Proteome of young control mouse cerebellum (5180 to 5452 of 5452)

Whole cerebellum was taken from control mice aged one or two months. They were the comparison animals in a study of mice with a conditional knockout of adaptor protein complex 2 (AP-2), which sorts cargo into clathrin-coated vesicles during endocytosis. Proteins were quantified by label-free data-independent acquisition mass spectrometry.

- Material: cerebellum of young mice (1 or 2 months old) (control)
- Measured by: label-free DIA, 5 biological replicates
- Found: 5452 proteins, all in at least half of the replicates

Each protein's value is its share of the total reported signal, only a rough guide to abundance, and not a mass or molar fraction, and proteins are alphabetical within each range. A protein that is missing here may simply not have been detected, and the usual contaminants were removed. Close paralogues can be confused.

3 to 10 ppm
Gene name	Protein
Abl1	Tyrosine-protein kinase ABL1
Adam10	Disintegrin and metalloproteinase domain-containing protein 10
Arl14ep	ARL14 effector protein
Bcl9	B-cell CLL/lymphoma 9 protein
Bloc1s5	Biogenesis of lysosome-related organelles complex 1 subunit 5
C4b	Complement C4-B
Cacnb3	Voltage-dependent L-type calcium channel subunit beta-3
Cbx4	E3 SUMO-protein ligase CBX4
Cdan1	Codanin-1
Cdc27	Cell division cycle protein 27 homolog
Cdc42bpg	Serine/threonine-protein kinase MRCK gamma
Cep131	Centrosomal protein of 131 kDa
Clasrp	CLK4-associating serine/arginine rich protein
Cmss1	Protein CMSS1
Cnn2	Calponin-2
Crlf3	Cytokine receptor-like factor 3
Cyp2s1	Cytochrome P450 2S1
Dnajb12	DnaJ homolog subfamily B member 12
Dnajc2	DnaJ homolog subfamily C member 2
Dop1b	Protein DOP1B
Dph7	Diphthine methyltransferase
Ebna1bp2	Probable rRNA-processing protein EBP2
Fam184b	Protein FAM184B
Fcho2	F-BAR domain only protein 2
Fchsd2	F-BAR and double SH3 domains protein 2
Fkbp5	Peptidyl-prolyl cis-trans isomerase FKBP5
Glt1d1	Glycosyltransferase 1 domain-containing protein 1
Gpatch8	G patch domain-containing protein 8
Grk3	G protein-coupled receptor kinase 3
Grsf1	G-rich sequence factor 1
H6pd	GDH/6PGL endoplasmic bifunctional protein
Ift140	Intraflagellar transport protein 140 homolog
Igsf3	Immunoglobulin superfamily member 3
Ints4	Integrator complex subunit 4
Itfg2	KICSTOR complex protein ITFG2
Itih2	Inter-alpha-trypsin inhibitor heavy chain H2
Itsn2	Intersectin-2
Jmjd1c	Probable JmjC domain-containing histone demethylation protein 2C
Kat7	Histone acetyltransferase KAT7
Kcnj6	G protein-activated inward rectifier potassium channel 2
Kif13a	Kinesin-like protein KIF13A
Kmt2a	Histone-lysine N-methyltransferase 2A
Lamtor5	Ragulator complex protein LAMTOR5
Limd1	LIM domain-containing protein 1
Lpcat1	Lysophosphatidylcholine acyltransferase 1
Manba	Beta-mannosidase
Map2k5	Dual specificity mitogen-activated protein kinase kinase 5
Map3k12	Mitogen-activated protein kinase kinase kinase 12
Mark4	MAP/microtubule affinity-regulating kinase 4
Msl1	Male-specific lethal 1 homolog
Mto1	5-taurinomethyluridine-[tRNA] synthase subunit MTO1, mitochondrial
Myof	Myoferlin
Nfx1	Transcriptional repressor NF-X1
Nrip1	Nuclear receptor-interacting protein 1
Optn	Optineurin
Pak4	Serine/threonine-protein kinase PAK 4
Pdia5	Protein disulfide-isomerase A5
Peak1	Inactive tyrosine-protein kinase PEAK1
Plxna3	Plexin-A3
Polr2d	DNA-directed RNA polymerase II subunit RPB4
Polr2m	DNA-directed RNA polymerase II subunit GRINL1A
Ppp6r1	Serine/threonine-protein phosphatase 6 regulatory subunit 1
Pus7	Pseudouridylate synthase 7 homolog
Pwwp2a	PWWP domain-containing protein 2A
Q9CYS6	Uncharacterized protein C2orf72 homolog
Q9D9H8	Mitochondrial protein C2orf69 homolog
Rasip1	Ras-interacting protein 1
Rbmx	RNA-binding motif protein, X chromosome
Rfx1	MHC class II regulatory factor RFX1
Rgs3	Regulator of G-protein signaling 3
Rnf112	RING finger protein 112
Rnf31	E3 ubiquitin-protein ligase RNF31
Rngtt	mRNA-capping enzyme
Rpap1	RNA polymerase II-associated protein 1
Rusc1	AP-4 complex accessory subunit RUSC1
Rxrb	Retinoic acid receptor RXR-beta
Samd4b	Protein Smaug homolog 2
Sfr1	Swi5-dependent recombination DNA repair protein 1 homolog
Ski	Ski oncogene
Slc26a6	Solute carrier family 26 member 6
Slc38a9	Neutral amino acid transporter 9
Snupn	Snurportin-1
Spred1	Sprouty-related, EVH1 domain-containing protein 1
Stk10	Serine/threonine-protein kinase 10
Stk25	Serine/threonine-protein kinase 25
Tasor	Protein TASOR
Tm9sf1	Transmembrane 9 superfamily member 1
Tm9sf2	Transmembrane 9 superfamily member 2
Tprn	Taperin
Trmt2a	tRNA (uracil-5-)-methyltransferase homolog A
Usp6nl	USP6 N-terminal-like protein
Wdcp	WD repeat and coiled-coil-containing protein
Wdtc1	WD and tetratricopeptide repeats protein 1
Ythdc1	YTH domain-containing protein 1
Zfyve26	Zinc finger FYVE domain-containing protein 26
Zmym2	Zinc finger MYM-type protein 2
Znf687	Zinc finger protein 687

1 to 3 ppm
Gene	Protein
Aagab	Alpha- and gamma-adaptin-binding protein p34
Aktip	AKT-interacting protein
Alg9	Alpha-1,2-mannosyltransferase ALG9
Ap4e1	AP-4 complex subunit epsilon-1
Ark2n	Protein ARK2N
Atxn3	Ataxin-3
Baz2a	Bromodomain adjacent to zinc finger domain protein 2A
Bcar3	Breast cancer anti-estrogen resistance protein 3 homolog
Begain	Brain-enriched guanylate kinase-associated protein
Bicra	BRD4-interacting chromatin-remodeling complex-associated protein
Bin2	Bridging integrator 2
Bmal1	Basic helix-loop-helix ARNT-like protein 1
Bnip3l	BCL2/adenovirus E1B 19 kDa protein-interacting protein 3-like
Brd7	Bromodomain-containing protein 7
C1qb	Complement C1q subcomponent subunit B
Ccdc117	Coiled-coil domain-containing protein 117
Ccdc12	Coiled-coil domain-containing protein 12
Ccdc69	Coiled-coil domain-containing protein 69
Ccp110	Centriolar coiled-coil protein of 110 kDa
Cdr2	Cerebellar degeneration-related protein 2
Cdyl2	Chromodomain Y-like protein 2
Cemip2	Cell surface hyaluronidase
Cfi	Complement factor I
Chd7	Chromodomain-helicase-DNA-binding protein 7
Cox17	Cytochrome c oxidase copper chaperone
Cript	Cysteine-rich PDZ-binding protein
Cybc1	Cytochrome b-245 chaperone 1
Cyp20a1	Cytochrome P450 20A1
Cyth3	Cytohesin-3
Dctpp1	dCTP pyrophosphatase 1
Ddrgk1	DDRGK domain-containing protein 1
Ddx55	ATP-dependent RNA helicase DDX55
Dhtkd1	2-oxoadipate dehydrogenase complex component E1
Dpp9	Dipeptidyl peptidase 9
Dstyk	Dual serine/threonine and tyrosine protein kinase
Dync2h1	Cytoplasmic dynein 2 heavy chain 1
Edem3	ER degradation-enhancing alpha-mannosidase-like protein 3
Elf2	ETS-related transcription factor Elf-2
Esrra	Steroid hormone receptor ERR1
Faap100	Fanconi anemia core complex-associated protein 100
Fgfr1	Fibroblast growth factor receptor 1
Gabpb1	GA-binding protein subunit beta-1
Garem2	GRB2-associated and regulator of MAPK protein 2
Glmn	Glomulin
Gnl3	Guanine nucleotide-binding protein-like 3
Golm1	Golgi membrane protein 1
Gramd2b	GRAM domain-containing protein 2B
Hecw1	E3 ubiquitin-protein ligase HECW1
Herpud1	Homocysteine-responsive endoplasmic reticulum-resident ubiquitin-like domain member 1 protein
Hspa14	Heat shock 70 kDa protein 14
Ints14	Integrator complex subunit 14
Itpkc	Inositol-trisphosphate 3-kinase C
Kalrn	Kalirin
Klhl26	Kelch-like protein 26
Lpin1	Phosphatidate phosphatase LPIN1
Lrrc4b	Leucine-rich repeat-containing protein 4B
Lrrtm3	Leucine-rich repeat transmembrane neuronal protein 3
Ltbp4	Latent-transforming growth factor beta-binding protein 4
Mast4	Microtubule-associated serine/threonine-protein kinase 4
Mdm1	Nuclear protein MDM1
Med1	Mediator of RNA polymerase II transcription subunit 1
Med10	Mediator of RNA polymerase II transcription subunit 10
Men1	Menin
Mgst1	Microsomal glutathione S-transferase 1
Mrps31	Small ribosomal subunit protein mS31
Msh3	DNA mismatch repair protein Msh3
Ncbp2	Nuclear cap-binding protein subunit 2
Nf2	Merlin
Nfat5	Nuclear factor of activated T-cells 5
Nfkb2	Nuclear factor NF-kappa-B p100 subunit
Notch1	Neurogenic locus notch homolog protein 1
Npdc1	Neural proliferation differentiation and control protein 1
Nrg2	Pro-neuregulin-2, membrane-bound isoform
Nsd1	Histone-lysine N-methyltransferase, H3 lysine-36 specific
Ntng2	Netrin-G2
P4htm	Transmembrane prolyl 4-hydroxylase
Pag1	Phosphoprotein associated with glycosphingolipid-enriched microdomains 1
Pak1ip1	p21-activated protein kinase-interacting protein 1
Paqr4	Progestin and adipoQ receptor family member 4
Parn	Poly(A)-specific ribonuclease PARN
Pars2	Probable proline--tRNA ligase, mitochondrial
Pcid2	PCI domain-containing protein 2
Pcsk1	Neuroendocrine convertase 1
Pex11b	Peroxisomal membrane protein 11B
Phf6	PHD finger protein 6
Phlda3	Pleckstrin homology-like domain family A member 3
Phrf1	PHD and RING finger domain-containing protein 1
Pja2	E3 ubiquitin-protein ligase Praja-2
Ppp1r14a	Protein phosphatase 1 regulatory subunit 14A
Ppp3cc	Serine/threonine-protein phosphatase 2B catalytic subunit gamma isoform
Prr18	Proline-rich protein 18
Ptgfrn	Prostaglandin F2 receptor negative regulator
Ptprf	Receptor-type tyrosine-protein phosphatase F
Pxn	Paxillin
Q9CYI0	Protein Njmu-R1
R3hcc1	R3H and coiled-coil domain-containing protein 1
Rap2c	Ras-related protein Rap-2c
Rbck1	RanBP-type and C3HC4-type zinc finger-containing protein 1
Rbl2	Retinoblastoma-like protein 2
Rc3h2	Roquin-2
Rchy1	RING finger and CHY zinc finger domain-containing protein 1
Repin1	DNA-binding protein REPIN1
Rftn1	Raftlin
Rnf213	E3 ubiquitin-protein ligase RNF213
Rnf41	E3 ubiquitin-protein ligase NRDP1
Rrp7a	Ribosomal RNA-processing protein 7 homolog A
Rtf2	Replication termination factor 2
Sdsl	Serine dehydratase-like
Sec11a	Signal peptidase complex catalytic subunit SEC11A
Selenof	Selenoprotein F
Sema6d	Semaphorin-6D
Sepsecs	O-phosphoseryl-tRNA(Sec) selenium transferase
Serping1	Plasma protease C1 inhibitor
Sh3bp5l	SH3 domain-binding protein 5-like
Shfl	Shiftless antiviral inhibitor of ribosomal frameshifting protein homolog
Sike1	Suppressor of IKBKE 1
Slc13a3	Na(+)/dicarboxylate cotransporter 3
Slc35e2a	Solute carrier family 35 member E2A
Slc35g2	Solute carrier family 35 member G2
Slit2	Slit homolog 2 protein
Slx4	Structure-specific endonuclease subunit SLX4
Smap	Small acidic protein
Smarcd3	SWI/SNF-related matrix-associated actin-dependent regulator of chromatin subfamily D member 3
Smurf2	E3 ubiquitin-protein ligase SMURF2
Sowahb	Ankyrin repeat domain-containing protein SOWAHB
Spice1	Spindle and centriole-associated protein 1
Spry2	Protein sprouty homolog 2
Sptlc2	Serine palmitoyltransferase 2
Ssbp3	Single-stranded DNA-binding protein 3
St18	Suppression of tumorigenicity 18 protein
Steep1	STING ER exit protein
Sybu	Syntabulin
Tapbp	Tapasin
Tcf20	Transcription factor 20
Tnfrsf21	Tumor necrosis factor receptor superfamily member 21
Tnip1	TNFAIP3-interacting protein 1
Tnpo2	Transportin-2
Top2a	DNA topoisomerase 2-alpha
Traf2	TNF receptor-associated factor 2
Traf7	E3 ubiquitin-protein ligase TRAF7
Trim65	E3 ubiquitin-protein ligase TRIM65
Trmt9b	Probable tRNA methyltransferase 9B
Tspyl1	Testis-specific Y-encoded-like protein 1
Ttbk2	Tau-tubulin kinase 2
Ttc27	Tetratricopeptide repeat protein 27
Ubr7	Putative E3 ubiquitin-protein ligase UBR7
Unc80	Protein unc-80 homolog
Usp13	Ubiquitin carboxyl-terminal hydrolase 13
Usp20	Ubiquitin carboxyl-terminal hydrolase 20
Usp38	Ubiquitin carboxyl-terminal hydrolase 38
Utp4	U3 small nucleolar RNA-associated protein 4 homolog
Zc3h6	Zinc finger CCCH domain-containing protein 6
Zfp37	Zinc finger protein 37
Znf280c	Zinc finger protein 280C
Znf330	Zinc finger protein 330
Znf787	Zinc finger protein 787

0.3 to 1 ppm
Gene	Protein
Ankrd11	Ankyrin repeat domain-containing protein 11
Cfb	Complement factor B
Cfp	Properdin
Ctcf	Transcriptional repressor CTCF
Dennd6a	Protein DENND6A
Drosha	Ribonuclease 3
Evc	EvC complex member EVC
Fam13c	Protein FAM13C
Gkap1	G kinase-anchoring protein 1
Golph3	Golgi phosphoprotein 3
Mt1	Metallothionein-1
Mt2	Metallothionein-2
Otulin	Ubiquitin thioesterase otulin
Peds1	Plasmanylethanolamine desaturase 1
Pipox	Peroxisomal sarcosine oxidase
Pold2	DNA polymerase delta subunit 2
Ralgapa2	Ral GTPase-activating protein subunit alpha-2
Sez6	Seizure protein 6
Smtn	Smoothelin
Wbp1l	WW domain binding protein 1-like